Mouse morulae compared with 8-cell embryos: whole-embryo proteome

Whole mouse embryos at the eight-cell stage and the morula stage were profiled by ultrasensitive label-free proteomics. After compaction at the eight-cell stage, the morula forms the first inner and outer cells. These begin to diverge toward the inner cell mass and the trophectoderm of the blastocyst.

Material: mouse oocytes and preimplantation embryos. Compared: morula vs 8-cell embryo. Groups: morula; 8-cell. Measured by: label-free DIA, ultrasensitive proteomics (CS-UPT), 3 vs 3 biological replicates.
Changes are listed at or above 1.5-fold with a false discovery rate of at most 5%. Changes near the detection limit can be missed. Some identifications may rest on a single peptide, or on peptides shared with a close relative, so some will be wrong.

Of 5140 proteins compared, 235 were higher and 84 lower in “morula” than in “8-cell”.

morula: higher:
Symbol	Protein name	Fold change
Surf2	Surfeit locus protein 2	5.2×
Echdc2	Enoyl-CoA hydratase domain-containing protein 2, mitochondrial	4.2×
Styk1	Tyrosine-protein kinase STYK1	4×
Vnn1	Pantetheinase	3.7×
Tomm20	Mitochondrial import receptor subunit TOM20 homolog	3.5×
Ybx3	Y-box-binding protein 3	3.4×
Klc1	Kinesin light chain 1	3.4×
Gemin2	Gem-associated protein 2	3.3×
Actb	Actin, cytoplasmic 1	3.1×
Npm3	Nucleoplasmin-3	3×
Lasp1	LIM and SH3 domain protein 1	2.9×
Pmf1	Polyamine-modulated factor 1	2.8×
Bhmt	Betaine--homocysteine S-methyltransferase 1	2.7×
Gata6	Transcription factor GATA-6	2.7×
Ptma	Prothymosin alpha	2.7×
Psrc1	Proline/serine-rich coiled-coil protein 1	2.7×
Pou5f1	POU domain, class 5, transcription factor 1	2.7×
Dmgdh	Dimethylglycine dehydrogenase, mitochondrial	2.7×
Cdca3	Cell division cycle-associated protein 3	2.7×
Qki	KH domain-containing RNA-binding protein QKI	2.6×
Snx5	Sorting nexin-5	2.6×
Ybx1	Y-box-binding protein 1	2.5×
Rps26	Small ribosomal subunit protein eS26	2.5×
Plp2	Proteolipid protein 2	2.5×
Nfatc2ip	NFATC2-interacting protein	2.4×
Spns1	Protein spinster homolog 1	2.4×
Srsf2	Serine/arginine-rich splicing factor 2	2.4×
Timm17b	Mitochondrial import inner membrane translocase subunit Tim17-B	2.4×
Lrpap1	Alpha-2-macroglobulin receptor-associated protein	2.4×
Idh2	Isocitrate dehydrogenase [NADP], mitochondrial	2.3×
Bnip3	BCL2/adenovirus E1B 19 kDa protein-interacting protein 3	2.3×
Pard6b	Partitioning defective 6 homolog beta	2.3×
Renbp	N-acylglucosamine 2-epimerase	2.2×
Nedd4l	E3 ubiquitin-protein ligase NEDD4-like	2.2×
Pmm1	Phosphomannomutase 1	2.2×
Steap3	Metalloreductase STEAP3	2.2×
Bcat1	Branched-chain-amino-acid aminotransferase, cytosolic	2.2×
Sfn	14-3-3 protein sigma	2.2×
Gpd1l	Glycerol-3-phosphate dehydrogenase 1-like protein	2.2×
Acadm	Medium-chain specific acyl-CoA dehydrogenase, mitochondrial	2.1×
Trim24	Transcription intermediary factor 1-alpha	2.1×
Ckmt1	Creatine kinase U-type, mitochondrial	2.1×
Timd2	T-cell immunoglobulin and mucin domain-containing protein 2	2.1×
Ptges3	Prostaglandin E synthase 3	2.1×
Bcas3	BCAS3 microtubule associated cell migration factor	2.1×
Btrc	F-box/WD repeat-containing protein 1A	2.1×
Marcksl1	MARCKS-related protein	2.1×
Rps27l	Small ribosomal subunit protein eS27-like	2.1×
Cth	Cystathionine gamma-lyase	2.1×
Znf593	Zinc finger protein 593	2.1×
Ccdc43	Coiled-coil domain-containing protein 43	2.1×
Jarid2	Protein Jumonji	2.1×
Itpkc	Inositol-trisphosphate 3-kinase C	2×
Cbx3	Chromobox protein homolog 3	2×
Hdgf	Hepatoma-derived growth factor	2×
Hprt1	Hypoxanthine-guanine phosphoribosyltransferase	2×
Hmmr	Hyaluronan mediated motility receptor	2×
Nosip	Nitric oxide synthase-interacting protein	2×
Fau	Ubiquitin-like FUBI-ribosomal protein eS30 fusion protein	2×
H2ac21	Histone H2A type 2-B	2×
Znf106	Zinc finger protein 106	2×
Gulo	L-gulonolactone oxidase	2×
Qtrt1	Queuine tRNA-ribosyltransferase catalytic subunit 1	2×
Sord	Sorbitol dehydrogenase	1.9×
H1-4	Histone H1.4	1.9×
Rps15	Small ribosomal subunit protein uS19	1.9×
H1-2	Histone H1.2	1.9×
Ppm1l	Protein phosphatase 1L	1.9×
Ssr1	Translocon-associated protein subunit alpha	1.9×
Guca1a	Guanylyl cyclase-activating protein 1	1.9×
Nudt4	Diphosphoinositol polyphosphate phosphohydrolase 2	1.9×
Satb1	DNA-binding protein SATB1	1.9×
Mycbp	c-Myc-binding protein	1.9×
H2az1/H2az2	Histone H2A.Z	1.9×
Morf4l2	Mortality factor 4-like protein 2	1.9×
Pcyt2	Ethanolamine-phosphate cytidylyltransferase	1.9×
Rpsa	Small ribosomal subunit protein uS2	1.9×
Yme1l1	ATP-dependent zinc metalloprotease YME1L1	1.9×
H1-3	Histone H1.3	1.9×
Slc6a8	Sodium- and chloride-dependent creatine transporter 1	1.9×
Rplp2	Large ribosomal subunit protein P2	1.9×
Csrp1	Cysteine and glycine-rich protein 1	1.8×
Gpat3	Glycerol-3-phosphate acyltransferase 3	1.8×
Set	Protein SET	1.8×
Psat1	Phosphoserine aminotransferase	1.8×
Rpl5	Large ribosomal subunit protein uL18	1.8×
Rpl38	Large ribosomal subunit protein eL38	1.8×
Npm1	Nucleophosmin	1.8×
Rpl10	Large ribosomal subunit protein uL16	1.8×
Fbxl20	F-box/LRR-repeat protein 20	1.8×
Gabarapl2	Gamma-aminobutyric acid receptor-associated protein-like 2	1.8×
Rlim	E3 ubiquitin-protein ligase RLIM	1.8×
Btf3	Transcription factor BTF3	1.8×
Atn1	Atrophin-1	1.8×
Tenm1	Teneurin-1	1.8×
Bag3	BAG family molecular chaperone regulator 3	1.8×
G3bp1	Ras GTPase-activating protein-binding protein 1	1.8×
Tmx2	Thioredoxin-related transmembrane protein 2	1.8×
Snx1	Sorting nexin-1	1.8×
Ptp4a2	Protein tyrosine phosphatase type IVA 2	1.8×
Rbm3	RNA-binding protein 3	1.8×
H1-5	Histone H1.5	1.8×
Sox15	Transcription factor SOX-15	1.8×
Gk5	Glycerol kinase 5	1.8×
Rpl26	Large ribosomal subunit protein uL24	1.8×
Gsto1	Glutathione S-transferase omega-1	1.8×
Rps5	Small ribosomal subunit protein uS7	1.8×
Ngdn	Neuroguidin	1.8×
Mrm3	rRNA methyltransferase 3, mitochondrial	1.8×
Tma7	Translation machinery-associated protein 7	1.8×
Suclg2	Succinate--CoA ligase [GDP-forming] subunit beta, mitochondrial	1.8×
Pwwp3a	PWWP domain-containing DNA repair factor 3A	1.8×
Edc3	Enhancer of mRNA-decapping protein 3	1.8×
Rps29	Small ribosomal subunit protein uS14	1.8×
Sgpp1	Sphingosine-1-phosphate phosphatase 1	1.8×
Alpg	Alkaline phosphatase, germ cell type	1.7×
Lamp2	Lysosome-associated membrane glycoprotein 2	1.7×
Atp6v0a4	V-type proton ATPase 116 kDa subunit a 4	1.7×
Gpd2	Glycerol-3-phosphate dehydrogenase, mitochondrial	1.7×
Edf1	Endothelial differentiation-related factor 1	1.7×
Nme1	Nucleoside diphosphate kinase A	1.7×
Endog	Endonuclease G, mitochondrial	1.7×
Calcoco2	Calcium-binding and coiled-coil domain-containing protein 2	1.7×
Rps13	Small ribosomal subunit protein uS15	1.7×
Rps8	Small ribosomal subunit protein eS8	1.7×
Rps14	Small ribosomal subunit protein uS11	1.7×
Pld3	5'-3' exonuclease PLD3	1.7×
Gga2	ADP-ribosylation factor-binding protein GGA2	1.7×
Caprin1	Caprin-1	1.7×
Igf2bp2	Insulin-like growth factor 2 mRNA-binding protein 2	1.7×
Rbpms2	RNA-binding protein with multiple splicing 2	1.7×
Rps20	Small ribosomal subunit protein uS10	1.7×
Rps18	Small ribosomal subunit protein uS13	1.7×
Tpm4	Tropomyosin alpha-4 chain	1.7×
Rpl27	Large ribosomal subunit protein eL27	1.7×
Ptpn12	Tyrosine-protein phosphatase non-receptor type 12	1.7×
Rps19	Small ribosomal subunit protein eS19	1.7×
Pqbp1	Polyglutamine-binding protein 1	1.7×
Impdh1	Inosine-5'-monophosphate dehydrogenase 1	1.7×
Phf5a	PHD finger-like domain-containing protein 5A	1.7×
Timm50	Mitochondrial import inner membrane translocase subunit TIM50	1.7×
Tra2a	Transformer-2 protein homolog alpha	1.7×
Pla2g15	Lysosomal phospholipase A and acyltransferase	1.7×
Xrcc1	DNA repair protein XRCC1	1.7×
Rps27	Small ribosomal subunit protein eS27	1.7×
Aprt	Adenine phosphoribosyltransferase	1.7×
Rps28	Small ribosomal subunit protein eS28	1.7×
Rps3	Small ribosomal subunit protein uS3	1.7×
Phyh	Phytanoyl-CoA dioxygenase, peroxisomal	1.7×
Ndrg3	Protein NDRG3	1.7×
Ddx17	Probable ATP-dependent RNA helicase DDX17	1.6×
Polr2h	DNA-directed RNA polymerases I, II, and III subunit RPABC3	1.6×
Rps17	Small ribosomal subunit protein eS17	1.6×
Rack1	Small ribosomal subunit protein RACK1	1.6×
Rpl31	Large ribosomal subunit protein eL31	1.6×
Ipo4	Importin-4	1.6×
Rps11	Small ribosomal subunit protein uS17	1.6×
Rps9	Small ribosomal subunit protein uS4	1.6×
Rpl10a	Large ribosomal subunit protein uL1	1.6×
Srsf6	Serine/arginine-rich splicing factor 6	1.6×
Pdcd2	Programmed cell death protein 2	1.6×
Nme2	Nucleoside diphosphate kinase B	1.6×
Rpl23a	Large ribosomal subunit protein uL23	1.6×
Ptbp1	Polypyrimidine tract-binding protein 1	1.6×
Apex1	DNA repair nuclease/redox regulator APEX1	1.6×
Snrpb/Snrpn	Small nuclear ribonucleoprotein-associated protein B	1.6×
Foxa1	Hepatocyte nuclear factor 3-alpha	1.6×
Isyna1	Inositol-3-phosphate synthase 1	1.6×
Hmga2	High mobility group protein HMGI-C	1.6×
Dnajc21	DnaJ homolog subfamily C member 21	1.6×
Rps27a	Ubiquitin-ribosomal protein eS31 fusion protein	1.6×
Rpl22	Large ribosomal subunit protein eL22	1.6×
Rps16	Small ribosomal subunit protein uS9	1.6×
Rpl11	Large ribosomal subunit protein uL5	1.6×
Riok3	Serine/threonine-protein kinase RIO3	1.6×
Igf2bp1	Insulin-like growth factor 2 mRNA-binding protein 1	1.6×
H2ac4/H2ac6/H2ac7/…	Histone H2A type 1-B	1.6×
Rrp15	RRP15-like protein	1.6×
Stk24	Serine/threonine-protein kinase 24	1.6×
Nol11	Nucleolar protein 11	1.6×
Pdxk	Pyridoxal kinase	1.6×
Rps12	Small ribosomal subunit protein eS12	1.6×
Usp10	Ubiquitin carboxyl-terminal hydrolase 10	1.6×
Rps4x	Small ribosomal subunit protein eS4	1.6×
Rps10	Small ribosomal subunit protein eS10	1.6×
Dbt	Lipoamide acyltransferase component of branched-chain alpha-keto acid dehydrogenase complex, mitochondrial	1.6×
Hsp90ab1	Heat shock protein HSP 90-beta	1.6×
Anapc10	Anaphase-promoting complex subunit 10	1.6×
Uck2	Uridine-cytidine kinase 2	1.6×
Cacybp	Calcyclin-binding protein	1.6×
Sall4	Sal-like protein 4	1.6×
Cndp2	Cytosolic non-specific dipeptidase	1.6×
Npl	N-acetylneuraminate lyase	1.6×
Usp48	Ubiquitin carboxyl-terminal hydrolase 48	1.6×
Srsf9	Serine/arginine-rich splicing factor 9	1.6×
Serbp1	SERPINE1 mRNA-binding protein 1	1.6×
Zmpste24	CAAX prenyl protease 1 homolog	1.6×
Mrps28	Small ribosomal subunit protein bS1m	1.6×
Cul5	Cullin-5	1.6×
Rplp0	Large ribosomal subunit protein uL10	1.6×
Rps25	Small ribosomal subunit protein eS25	1.5×
Map7	Ensconsin	1.5×
Ddx39a	ATP-dependent RNA helicase DDX39A	1.5×
Ubap2	Ubiquitin-associated protein 2	1.5×
Rpl23	Large ribosomal subunit protein uL14	1.5×
Cad	Multifunctional protein CAD	1.5×
Rps21	Small ribosomal subunit protein eS21	1.5×
Ptbp3	Polypyrimidine tract-binding protein 3	1.5×
Rps7	Small ribosomal subunit protein eS7	1.5×
Aebp2	Zinc finger protein AEBP2	1.5×
Rps3a	Small ribosomal subunit protein eS1	1.5×
Rps6	Small ribosomal subunit protein eS6	1.5×
Yrdc	Threonylcarbamoyl-AMP synthase	1.5×
Impdh2	Inosine-5'-monophosphate dehydrogenase 2	1.5×
Nsmce3	Non-structural maintenance of chromosomes element 3 homolog	1.5×
Timm17a	Mitochondrial import inner membrane translocase subunit Tim17-A	1.5×
Sarnp	SAP domain-containing ribonucleoprotein	1.5×
Aacs	Acetoacetyl-CoA synthetase	1.5×
Rpl18	Large ribosomal subunit protein eL18	1.5×
Syncrip	Heterogeneous nuclear ribonucleoprotein Q	1.5×
Phgdh	D-3-phosphoglycerate dehydrogenase	1.5×
Ftsj3	pre-rRNA 2'-O-ribose RNA methyltransferase FTSJ3	1.5×
Rpl7	Large ribosomal subunit protein uL30	1.5×
Rpl6	Large ribosomal subunit protein eL6	1.5×
Anp32a	Acidic leucine-rich nuclear phosphoprotein 32 family member A	1.5×
Rpl13	Large ribosomal subunit protein eL13	1.5×
Gar1	H/ACA ribonucleoprotein complex subunit 1	1.5×
Hnrnpl	Heterogeneous nuclear ribonucleoprotein L	1.5×
Rps15a	Small ribosomal subunit protein uS8	1.5×
Sp110	Sp110 nuclear body protein	1.5×
Api5	Apoptosis inhibitor 5	1.5×
Ncl	Nucleolin	1.5×
Slc5a6	Sodium-dependent multivitamin transporter	1.5×
Rpl12	Large ribosomal subunit protein uL11	1.5×
Parp1	Poly [ADP-ribose] polymerase 1	1.5×

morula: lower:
Gene name	Protein	Fold change
Bcar3	Breast cancer anti-estrogen resistance protein 3 homolog	4.8×
Mettl3	N(6)-adenosine-methyltransferase catalytic subunit METTL3	4.4×
Tmcc3	Transmembrane and coiled-coil domain protein 3	3.6×
Ablim2	Actin-binding LIM protein 2	3.5×
Fn3krp	Ketosamine-3-kinase	3.1×
Paqr6	Membrane progestin receptor delta	3×
Cep76	Centrosomal protein of 76 kDa	2.9×
Pigu	GPI-anchor transamidase component PIGU	2.7×
Gpx3	Glutathione peroxidase 3	2.2×
Glcci1	Glucocorticoid-induced transcript 1 protein	2.2×
Tiparp	Protein mono-ADP-ribosyltransferase TIPARP	2.2×
Mospd1	Motile sperm domain-containing protein 1	2.2×
Os9	Protein OS-9	2.2×
Pdha2	Pyruvate dehydrogenase E1 component subunit alpha, testis-specific form, mitochondrial	2.1×
Sec22a	Vesicle-trafficking protein SEC22a	2×
Tcl1b4	Protein TCL1B4	2×
Abhd4	(Lyso)-N-acylphosphatidylethanolamine lipase	2×
B2m	Beta-2-microglobulin	2×
Klf17	Krueppel-like factor 17	2×
Gja4	Gap junction alpha-4 protein	2×
Rnf24	RING finger protein 24	1.9×
Ndfip2	NEDD4 family-interacting protein 2	1.9×
Nat14	Probable N-acetyltransferase 14	1.9×
Ceacam2	Cell adhesion molecule CEACAM2	1.9×
Pygl	Glycogen phosphorylase, liver form	1.9×
Zdhhc13	Palmitoyltransferase ZDHHC13	1.9×
Slc34a2	Sodium-dependent phosphate transport protein 2B	1.8×
Auh	Methylglutaconyl-CoA hydratase, mitochondrial	1.8×
Rab3gap1	Rab3 GTPase-activating protein catalytic subunit	1.8×
Scamp5	Secretory carrier-associated membrane protein 5	1.8×
Sel1l	Protein sel-1 homolog 1	1.8×
Ubl7	Ubiquitin-like protein 7	1.8×
Sacs	Sacsin	1.8×
Accsl	Probable inactive 1-aminocyclopropane-1-carboxylate synthase-like protein 2	1.8×
Rimklb	Beta-citrylglutamate synthase B	1.8×
Tex2	Testis-expressed protein 2	1.7×
Vma21	Vacuolar ATPase assembly integral membrane protein Vma21	1.7×
Entpd6	Ectonucleoside triphosphate diphosphohydrolase 6	1.7×
Adam17	Disintegrin and metalloproteinase domain-containing protein 17	1.7×
Gnb4	Guanine nucleotide-binding protein subunit beta-4	1.7×
Abhd12	Lysophosphatidylserine lipase ABHD12	1.7×
Smyd3	Histone-lysine N-methyltransferase SMYD3	1.7×
Rab3gap2	Rab3 GTPase-activating protein non-catalytic subunit	1.7×
Erlec1	Endoplasmic reticulum lectin 1	1.7×
Creld2	Protein disulfide isomerase Creld2	1.7×
Gnai3	Guanine nucleotide-binding protein G(i) subunit alpha-3	1.7×
Stard13	StAR-related lipid transfer protein 13	1.7×
Ern1	Serine/threonine-protein kinase/endoribonuclease IRE1	1.7×
Lpcat1	Lysophosphatidylcholine acyltransferase 1	1.7×
Pals1	Protein PALS1	1.7×
Pigk	GPI-anchor transamidase	1.7×
Asph	Aspartyl/asparaginyl beta-hydroxylase	1.7×
Sacm1l	Phosphatidylinositol-3-phosphatase SAC1	1.7×
Fkbp2	Peptidyl-prolyl cis-trans isomerase FKBP2	1.7×
Atl3	Atlastin-3	1.7×
Bloc1s4	Biogenesis of lysosome-related organelles complex 1 subunit 4	1.7×
Cers6	Ceramide synthase 6	1.6×
Mpi	Mannose-6-phosphate isomerase	1.6×
Derl1	Derlin-1	1.6×
Itpr1	Inositol 1,4,5-trisphosphate-gated calcium channel ITPR1	1.6×
Ndufv2	NADH dehydrogenase [ubiquinone] flavoprotein 2, mitochondrial	1.6×
Ube4a	Ubiquitin conjugation factor E4 A	1.6×
Hacd3	Very-long-chain (3R)-3-hydroxyacyl-CoA dehydratase 3	1.6×
Stbd1	Starch-binding domain-containing protein 1	1.6×
Ufsp2	Ufm1-specific protease 2	1.6×
Shcbp1	SHC SH2 domain-binding protein 1	1.6×
Pdxdc1	Pyridoxal-dependent decarboxylase domain-containing protein 1	1.6×
S100a9	Protein S100-A9	1.6×
Pigt	GPI-anchor transamidase component PIGT	1.6×
Chmp3	Charged multivesicular body protein 3	1.6×
Reep2	Receptor expression-enhancing protein 2	1.6×
Oat	Ornithine aminotransferase, mitochondrial	1.6×
Scamp4	Secretory carrier-associated membrane protein 4	1.6×
Afap1l2	Actin filament-associated protein 1-like 2	1.5×
Syvn1	E3 ubiquitin-protein ligase synoviolin	1.5×
Hikeshi	Protein Hikeshi	1.5×
Ube2j1	Ubiquitin-conjugating enzyme E2 J1	1.5×
Epg5	Ectopic P granules protein 5 homolog	1.5×
Patj	InaD-like protein	1.5×
Mindy1	Ubiquitin carboxyl-terminal hydrolase MINDY-1	1.5×
Aktip	AKT-interacting protein	1.5×
Fkbp5	Peptidyl-prolyl cis-trans isomerase FKBP5	1.5×
Mid1	E3 ubiquitin-protein ligase Midline-1	1.5×
Abcc1	Multidrug resistance-associated protein 1	1.5×

Many small and large ribosomal subunit proteins were modestly higher in morulae, and ribosomal proteins as a group rose. The pluripotency factor Pou5f1 and the lineage factor Gata6 also increased. Gata6 is later restricted to the primitive endoderm, but at this stage it is still broadly expressed.